== lace (serine C-palmitoyltransferase) in Drosophila melanogaster ==

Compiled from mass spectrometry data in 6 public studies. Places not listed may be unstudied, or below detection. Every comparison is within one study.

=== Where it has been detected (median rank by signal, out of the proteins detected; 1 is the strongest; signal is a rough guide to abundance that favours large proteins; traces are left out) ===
S2R+ cells — no. 2300 of 4200 (1 study)
prepupa — no. 4400 of 6900 (1 study)

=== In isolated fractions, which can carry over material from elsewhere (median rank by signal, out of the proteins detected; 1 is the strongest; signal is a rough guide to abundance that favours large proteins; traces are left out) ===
S2 cells, lipid droplets — no. 660 of 4100 (1 study)
L2-4 cells, membranes — no. 1200 of 3900 (1 study)

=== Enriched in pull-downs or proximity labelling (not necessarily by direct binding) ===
cytosolic V5-TurboID vs lacZ without TurboID — NeutrAvidin pull-downs of biotinylated proteins from fat body of Drosophila melanogaster larvae 6 h after wing imaginal disc ablation — quantified only in cytosolic V5-TurboID (n=3)
cytosolic V5-TurboID vs lacZ without TurboID — NeutrAvidin pull-downs of biotinylated proteins from fat body of non-ablated Drosophila melanogaster larvae, sampled at the 0 h time point — quantified only in cytosolic V5-TurboID (n=3)
dSTING-MiniTurbo pull-down vs EGFP control — streptavidin pull-downs of biotinylated proteins from Drosophila S2 cells — 3.2x (n=6)